**Ddx60 (DExD/H box helicase 60), Mus musculus**

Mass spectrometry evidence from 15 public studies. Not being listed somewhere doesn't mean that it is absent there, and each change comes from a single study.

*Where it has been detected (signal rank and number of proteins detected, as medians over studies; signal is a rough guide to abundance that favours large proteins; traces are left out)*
adipose tissue — #2000 of 6500 (1 study)
small intestine — #2300 of 5200 (1 study)
intestinal crypts — #2500 of 4100 (1 study)
lung neutrophils — #2700 of 4200 (1 study)
ML-1 cells — #3600 of 7000 (1 study)
intestinal epithelial cells — #3900 of 7300 (1 study)
preosteoclasts — #3800 of 5600 (1 study)
blood myeloid cells — #4200 of 6000 (1 study)
stomach — #4800 of 7700 (1 study)
large intestine — #5000 of 7300 (1 study)
colon — #5100 of 7500 (1 study)

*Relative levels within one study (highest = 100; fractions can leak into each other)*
small intestine 100, large intestine 34, bone marrow 22, spleen 21, down to subcutaneous white adipose tissue 17

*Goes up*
splenic CD23+ B cells from mice, purified and stimulated in vitro; TLR9 ligand added vs none, in Rock1 knockout B cells stimulated with anti-IgM and anti-CD40: 1.3x (n=4)
bone marrow-derived macrophages differentiated in vitro with M-CSF from C57BL/6J mice; LPS (10 ng/ml, 24 h) vs untreated: 2.1x (n=4)
liver of mice; CDAHFD vs regular chow: 1.9x (n=6)
liver of mice fed a choline-deficient, L-amino acid-defined, high-fat diet; CGI-58 ASO vs control ASO, both on CDAHFD: 1.8x (n=6)

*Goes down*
CD8+ T cells from wild-type mice; CD3/CD28 stimulation for 48 h vs not stimulated, Foxk1 knockout: 2.3x (n=4)